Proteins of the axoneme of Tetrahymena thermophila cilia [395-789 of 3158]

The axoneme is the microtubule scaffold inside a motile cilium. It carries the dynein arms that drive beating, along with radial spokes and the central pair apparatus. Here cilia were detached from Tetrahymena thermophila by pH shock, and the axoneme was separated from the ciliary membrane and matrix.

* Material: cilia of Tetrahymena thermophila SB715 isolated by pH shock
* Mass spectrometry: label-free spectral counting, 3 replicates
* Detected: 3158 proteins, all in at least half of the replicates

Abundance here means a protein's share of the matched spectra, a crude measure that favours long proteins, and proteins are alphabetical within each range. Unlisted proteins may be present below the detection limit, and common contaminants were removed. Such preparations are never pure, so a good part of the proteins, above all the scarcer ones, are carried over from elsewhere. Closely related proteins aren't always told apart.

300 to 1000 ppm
* APA2
* APB1
* ARP3
* ATG7
* BBC29
* BBC37
* BBOF1
* BBS1
* BBS7
* C4orf47
* CAGE3
* CAPN-1
* CBF5
* CCDC146-2
* CCDC42
* CCDC63/114-2
* CCDC81-2
* CCF3
* CCF4
* CDC2
* CDC27
* CFAP337A Cilia- and flagella-associated protein 337 A
* CFAP337B Cilia- and flagella-associated protein 337 B
* CFAP44-2
* CFAP77-1
* CLUAP1
* COPA
* COPB1
* COPG
* DARS
* DISA1
* DNALI1-1
* DNALI1-3
* DRC12 Dynein regulatory complex protein 12
* DRH29
* DRP1
* DUF4586
* DYH20
* DYH23
* DYH32
* DYH8
* DYH9
* EFhand-4
* EFhand-6
* EIF3B
* EMAP5/6-1
* EMAP5/6-2
* EMLfamily-1
* EPK1
* ETHE1
* FAA2�
* FAM166-2
* FBP1
* FBPA
* FIB1
* FTT49
* GRL1
* GRL3
* GRS1
* GST13
* GST34
* HMG1
* HSPA4
* I7MHB1 Dynein light chain roadblock-type 2 protein
* ICK/MOK/MAK
* IFT122
* IFT22
* IFT46
* IFT57
* IMA1
* IMB4
* KDF1
* KDF4
* KIN1
* LBE1
* LRCC-2
* LRR4
* ME1/2/3
* MPK3
* MPK6
* MRNC35
* MRNC60
* MRNN04
* MRNN12
* MRNN14
* MRNO11
* MRNO32
* NAP1L1
* NDC1
* NDPK7
* NME1
* ODF3L-1
* p28C
* PACF2
* PARP6
* PGM3
* PGrepeat-1
* PKA
* PPI15
* PPN1
* PPP2R5family
* PRKACA-1
* PSMA7
* PSMC6
* PSMD11
* PSMD13
* PSMD3
* PSMD6
* PSMD7
* RAB1A
* RAB7
* RAN1
* RANGAD1
* RLI1
* RPL10
* RPL15
* RPL19
* RPL21
* RPL23
* RPL27
* RPL29
* RPL32
* RPL37A
* RPLP1
* RPS12
* RPS19
* RPS22
* RPS24
* RPT2
* RPT3
* RSPH1-2
* RSPH9
* RVB2
* SAXO1/2
* SerH6
* SPATA4
* STPG2
* TCTE1
* TFA
* TGP3
* TPA1
* TPD3�
* TRAF3IP1
* TTHERM_00011220 Kinase domain protein
* TTHERM_00013110 Importin-beta amine-terminal domain protein protein import into nucleus
* TTHERM_000148715 JAB1/Mov34/MPN/PAD-1 ubiquitin protease
* TTHERM_00015980 CTP:phosphoethanolamine cytidylyltransferase (EC 2.7.7.14) phosphatidylethanolamine biosynthetic process
* TTHERM_000268319 AAA family ATPase
* TTHERM_00031760 Tetratricopeptide repeat protein
* TTHERM_00044960 Spindle pole protein, putative
* TTHERM_00046820 Uncharacterized protein
* TTHERM_000476849 Uncharacterized protein
* TTHERM_00048970 SCP-like extracellular protein
* TTHERM_00052400 Cystathionine beta-lyase/cystathionine gamma-synthase transsulfuration
* TTHERM_00052490 WD repeat protein
* TTHERM_000526679 Dpy-30 motif protein
* TTHERM_000530016 Uncharacterized protein
* TTHERM_00059130 Uncharacterized protein
* TTHERM_000649439 Dynein light chain microtubule-based process
* TTHERM_000686039 Cation channel family protein
* TTHERM_00070850 SURF1-like protein
* TTHERM_00074320 Alpha-1,4 glucan phosphorylase (EC 2.4.1.1)" carbohydrate metabolic process
* TTHERM_00077460 Uncharacterized protein
* TTHERM_000784559 Pyruvate dehydrogenase E1 component subunit beta (EC 1.2.4.1) acetyl-CoA biosynthetic process from pyruvate
* TTHERM_00083470 Myosin heavy chain
* TTHERM_00086850 Uncharacterized protein
* TTHERM_00102740 Kinase domain protein
* TTHERM_00105150 Kap beta 3 protein, putative" protein import into nucleus
* TTHERM_00105520 cGMP-dependent protein kinase (EC 2.7.11.12)
* TTHERM_00106800 Vacuolar ATP synthase subunit E
* TTHERM_00118610 ATP synthase subunit gamma
* TTHERM_00118740 Uncharacterized protein
* TTHERM_00125140 MIR domain protein
* TTHERM_00131180 Alix V-shaped domain binding to HIV protein
* TTHERM_00133500 Cytochrome C peroxidase response to oxidative stress
* TTHERM_00136460 Uncharacterized protein
* TTHERM_00138340 Uncharacterized protein
* TTHERM_00138600 IPT/TIG domain protein
* TTHERM_00143720 Uncharacterized protein
* TTHERM_00145440 Alpha/beta hydrolase
* TTHERM_00151470 Acyl-CoA dehydrogenase
* TTHERM_00151810 Elongation factor Tu
* TTHERM_00152190 Serine/threonine-protein phosphatase (EC 3.1.3.16)
* TTHERM_00160930 Calmodulin-domain kinase
* TTHERM_00161250 V-type proton ATPase subunit H
* TTHERM_00161660 Uncharacterized protein
* TTHERM_00185230 Triosephosphate isomerase (EC 5.3.1.1) gluconeogenesis
* TTHERM_00185350 NEDD8-activating enzyme E1 catalytic subunit (EC 6.2.1.64) protein neddylation
* TTHERM_00187120 EF hand protein
* TTHERM_00188400 LRR and guanylate kinase domain protein
* TTHERM_00191160 Uncharacterized protein
* TTHERM_00191430 Leucine Rich Repeat family protein
* TTHERM_00192090 Aspartate aminotransferase (EC 2.6.1.1) biosynthetic process
* TTHERM_00193200 Serine/Threonine kinase domain protein
* TTHERM_00193910 NADH dehydrogenase [ubiquinone] flavoprotein 1, mitochondrial (EC 7.1.1.2)
* TTHERM_00196040 Uncharacterized protein
* TTHERM_00196150 Uncharacterized protein
* TTHERM_00196200 Isocitrate dehydrogenase
* TTHERM_00205180 cAMP-dependent kinase, regulatory protein
* TTHERM_00214710 WD domain, G-beta repeat protein
* TTHERM_00216030 Uncharacterized protein
* TTHERM_00218310 Calmodulin-domain kinase
* TTHERM_00218940 Kinesin motor catalytic domain protein microtubule-based movement
* TTHERM_00219300 PX-SNX8-Mvp1p-like protein
* TTHERM_00238810 DnaJ (Hsp40) family B protein protein folding
* TTHERM_00238830 Serine/threonine-protein phosphatase (EC 3.1.3.16)
* TTHERM_00284030 Eukaryotic translation initiation factor 3, putative
* TTHERM_00290670 FMN-dependent dehydrogenase
* TTHERM_00290700 Uncharacterized protein
* TTHERM_00293350 Phosphodiesterase (EC 3.1.4.-) signal transduction
* TTHERM_00294640 NADH-ubiquinone oxidoreductase 1, chain, putative
* TTHERM_00294910 Uncharacterized protein
* TTHERM_00295120 Vacuolar protein sorting-associated protein 35 "protein transport
* TTHERM_00295220 Zinc finger, C2H2 type family protein
* TTHERM_00295310 Uncharacterized protein
* TTHERM_00295390 Proline dehydrogenase (EC 1.5.5.2) proline catabolic process
* TTHERM_00295780 Uncharacterized protein
* TTHERM_00297200 Kinesin-like protein microtubule-based movement
* TTHERM_00299910 Uncharacterized protein
* TTHERM_00312820 KdD6, putative
* TTHERM_00313090 Oxysterol-binding protein
* TTHERM_00313119 ABC transporter family protein
* TTHERM_00313320 Dipeptidyl peptidase 3 (EC 3.4.14.4) (Dipeptidyl aminopeptidase III) (Dipeptidyl peptidase III)
* TTHERM_00316540 Uncharacterized protein
* TTHERM_00316910 Uncharacterized protein
* TTHERM_00320040 Uncharacterized protein
* TTHERM_00320260 WD domain, G-beta repeat protein
* TTHERM_00333220 Acyl-CoA synthetase (AMP-forming)/AMP-acid ligase II
* TTHERM_00338200 Aldo/keto reductase family oxidoreductase potassium ion transport
* TTHERM_00339720 F-box/LRR protein
* TTHERM_00340080 Uncharacterized protein
* TTHERM_00346540 Polyubiquitin
* TTHERM_00348060 Acyl-coenzyme A oxidase fatty acid beta-oxidation
* TTHERM_00352220 Peptidase M1 family aminopeptidase
* TTHERM_00353460 Peptidase M1 family aminopeptidase
* TTHERM_00355160 Serine/threonine-protein phosphatase 2A 65 kDa regulatory subunit A beta
* TTHERM_00370740 Cation channel family protein
* TTHERM_00370750 DNA polymerase delta C4-type zinc-finger protein
* TTHERM_00372530 V-type proton ATPase subunit a
* TTHERM_00373830 Uncharacterized protein
* TTHERM_00375130 Methylisocitrate lyase
* TTHERM_00378560 Eukaryotic translation initiation factor 3 subunit 8
* TTHERM_00382310 Protein phosphatase 2C containing protein
* TTHERM_00382370 Uncharacterized protein
* TTHERM_00388400 Glucokinase glycolytic process
* TTHERM_00390040 Protein-synthesizing GTPase (EC 3.6.5.3)
* TTHERM_00400750 D-hydantoinase family protein nitrogen compound metabolic process
* TTHERM_00402110 AAA domain protein NAD biosynthesis via nicotinamide riboside salvage pathway
* TTHERM_00405530 NAD-dependent aldehyde dehydrogenase family protein
* TTHERM_00408720 SMP-30/gluconolaconase/LRE-like region protein
* TTHERM_00414440 Enoyl-CoA hydratase/isomerase
* TTHERM_00415670 Uncharacterized protein
* TTHERM_00418580 Transcription factor iib protein, putative
* TTHERM_00419759 Ankyrin repeat protein
* TTHERM_00420720 Uncharacterized protein
* TTHERM_00420900 Na,H/K antiporter P-type ATPase alpha subunit family protein
* TTHERM_00420939 Uncharacterized protein
* TTHERM_00426260 Uncharacterized protein
* TTHERM_00427570 Uncharacterized protein
* TTHERM_00439040 Kinase domain protein
* TTHERM_00442180 Succinyl-CoA:3-ketoacid-coenzyme A transferase (EC 2.8.3.5) ketone body catabolic process
* TTHERM_00442770 cGMP-dependent protein kinase (EC 2.7.11.12)
* TTHERM_00446240 Homogentisate 1,2-dioxygenase (EC 1.13.11.5) (Homogentisate oxygenase) (Homogentisic acid oxidase) (Homogentisicase)" L-phenylalanine catabolic process
* TTHERM_00454060 Cation channel family protein
* TTHERM_00456720 Uncharacterized protein
* TTHERM_00460500 Cilia-and flagella-associated protein 96
* TTHERM_00462870 Eukaryotic aspartyl protease
* TTHERM_00463420 V-type proton ATPase subunit a
* TTHERM_00471850 Uncharacterized protein
* TTHERM_00473030 Cyclic nucleotide-binding domain protein
* TTHERM_00474460 Dpy-30 motif protein
* TTHERM_00476840 MSP (Major sperm protein) domain protein
* TTHERM_00486310 Uncharacterized protein
* TTHERM_00492560 DUF4200 domain-containing protein
* TTHERM_00498260 Uncharacterized protein
* TTHERM_00499580 Lmbr1-like motif protein
* TTHERM_00502130 Calcium-dependent kinase
* TTHERM_00502220 PX-SNX8-Mvp1p-like protein
* TTHERM_00502380 Peptidase M16 inactive domain protein
* TTHERM_00522810 Uncharacterized protein
* TTHERM_00523000 Serine/Threonine kinase domain protein
* TTHERM_00525130 Uncharacterized protein
* TTHERM_00527090 PBS lyase HEAT domain protein
* TTHERM_00529510 Uncharacterized protein
* TTHERM_00530070 Uncharacterized protein
* TTHERM_00535760 Uncharacterized protein
* TTHERM_00545830 MIR domain protein
* TTHERM_00554590 Transmembrane protein
* TTHERM_00557760 NAD-dependent epimerase/dehydratase family protein
* TTHERM_00558360 Kinase domain protein
* TTHERM_00561710 Uncharacterized protein
* TTHERM_00566780 Actin
* TTHERM_00569490 EF-hand protein
* TTHERM_00571650 NmrA-like domain-containing protein
* TTHERM_00585100 Uncharacterized protein
* TTHERM_00591660 Importin-beta amine-terminal domain protein intracellular protein transport
* TTHERM_00623030 EF-hand protein
* TTHERM_00624780 Xaa-pro aminopeptidase, putative
* TTHERM_00628400 C2H2-type domain-containing protein
* TTHERM_00628570 Cation channel family protein
* TTHERM_00628600 Vacuolar ATP synthase subunit E
* TTHERM_00628710 Mannose-1-phosphate guanyltransferase beta biosynthetic process
* TTHERM_00632930 Non-specific serine/threonine protein kinase (EC 2.7.11.1)
* TTHERM_00632990 Uncharacterized protein
* TTHERM_00633370 EF-hand domain-containing protein
* TTHERM_00637390 EF hand protein
* TTHERM_00644590 Tetratricopeptide repeat protein
* TTHERM_00647500 Hydantoinase/oxoprolinase amine-terminal region protein
* TTHERM_00649160 Uncharacterized protein
* TTHERM_00657230 Uncharacterized protein
* TTHERM_00666680 Phospholipase a2 activating protein, putative
* TTHERM_00668060 Eukaryotic translation initiation factor 3 subunit L (eIF3l) formation of cytoplasmic translation initiation complex
* TTHERM_00675650 Uncharacterized protein
* TTHERM_00678220 NAD-dependent aldehyde dehydrogenase family protein
* TTHERM_00683230 Uncharacterized protein
* TTHERM_00703440 Metallopeptidase family M24 containing protein
* TTHERM_00703670 UTP-glucose-1-phosphate uridylyltransferase
* TTHERM_00713200 Uncharacterized protein
* TTHERM_00723030 Uncharacterized protein
* TTHERM_00723390 NAD-dependent isocitrate dehydrogenase
* TTHERM_00725820 Uncharacterized protein
* TTHERM_00752170 Uncharacterized protein
* TTHERM_00758840 Dual-specificity kinase domain protein
* TTHERM_00773160 Acyl-coenzyme A oxidase fatty acid beta-oxidation
* TTHERM_00773610 Enoyl-CoA hydratase/isomerase
* TTHERM_00784370 3'-5' exonuclease family protein
* TTHERM_00787300 Uncharacterized protein
* TTHERM_00790740 Leucine rich repeat protein
* TTHERM_00794020 Glycine cleavage system P protein (EC 1.4.4.2) glycine catabolic process
* TTHERM_00820670 ODAD1 central coiled coil region domain-containing protein
* TTHERM_00825190 Serine/Threonine kinase domain protein
* TTHERM_00825630 Uncharacterized protein
* TTHERM_00835100 Uncharacterized protein
* TTHERM_00836640 WD repeat protein
* TTHERM_00848090 Eukaryotic translation initiation factor 2 alpha subunit
* TTHERM_00856550 Prolyl oligopeptidase family protein
* TTHERM_00865310 Uncharacterized protein
* TTHERM_00878160 Malate synthase (EC 2.3.3.9) glyoxylate cycle
* TTHERM_00919620 Camsap CH domain protein
* TTHERM_00924270 Uncharacterized protein
* TTHERM_00925340 Lipid-A-disaccharide synthase (EC 2.4.1.182) lipid A biosynthetic process
* TTHERM_00929520 UDP-sugar pyrophosphorylase
* TTHERM_00929540 WD40 domain protein
* TTHERM_00962060 Aldo/keto reductase family oxidoreductase potassium ion transport
* TTHERM_00971710 Thioredoxin family protein
* TTHERM_00971800 Uncharacterized protein
* TTHERM_00979780 Pyruvate dehydrogenase E1 component subunit beta (EC 1.2.4.1) acetyl-CoA biosynthetic process from pyruvate
* TTHERM_00985020 Uncharacterized protein
* TTHERM_00998940 Uncharacterized protein
* TTHERM_01000180 Casein kinase II alpha subunit
* TTHERM_01001570 Adenylate kinase
* TTHERM_01002600 Aldo/keto reductase family oxidoreductase potassium ion transport
* TTHERM_01005220 Glutamine--fructose-6-phosphate transaminase (isomerizing) (EC 2.6.1.16) carbohydrate derivative biosynthetic process
* TTHERM_01014620 ABC transporter family protein
* TTHERM_01015890 Calmodulin-domain kinase
* TTHERM_01016050 Uncharacterized protein
* TTHERM_01018330 Fructose-bisphosphatase (EC 3.1.3.11) carbohydrate metabolic process
* TTHERM_01020680 Beta-centractin-like protein
* TTHERM_01027460 Uncharacterized protein
* TTHERM_01048110 Glutamate dehydrogenase cellular amino acid metabolic process
* TTHERM_01049330 Uncharacterized protein
* TTHERM_01049350 Kinase domain protein
* TTHERM_01076970 RIH domain protein
* TTHERM_01084100 Glutamine synthetase (EC 6.3.1.2) glutamine biosynthetic process
* TTHERM_01091310 STOP protein
* TTHERM_01106190 Uncharacterized protein
* TTHERM_01108740 Insulysin, insulin-degrading enzyme
* TTHERM_01109800 Uncharacterized protein
* TTHERM_01113070 Rdx family protein
* TTHERM_01119520 Tetratricopeptide repeat protein
* TTHERM_01124100 AMP-binding enzyme family protein
* TTHERM_01125140 Protein-serine/threonine phosphatase (EC 3.1.3.16)
* TTHERM_01179780 Casein kinase I (EC 2.7.11.1)
* TTHERM_01188360 ATP synthase subunit d, mitochondrial" ATP synthesis coupled proton transport
* TTHERM_01205370 Uridine/cytidine kinase (EC 2.7.1.48) UMP salvage
* TTHERM_01207690 Phosphoenolpyruvate carboxylase carbon fixation
* TTHERM_01227740 Dioxygenase domain protein
* TTHERM_01265040 WD domain, G-beta repeat protein
* TTHERM_01298560 Kinase domain protein
* TTHERM_01308050 Fumarate hydratase (EC 4.2.1.2) fumarate metabolic process
* TTHERM_01362500 IBR domain protein
* TTHERM_01369760 Aspartate transaminase (EC 2.6.1.1) biosynthetic process
* TTHERM_01394370 Protein kinase
* TTLL12A
* TTN4
* TTNA
* TTP80
* UBP12�
* URA7�
* USPfamily-23
* VMA5
* W7XJB1 Dynein light chain microtubule-based process
* WRS1
* YARS
* YDJ1�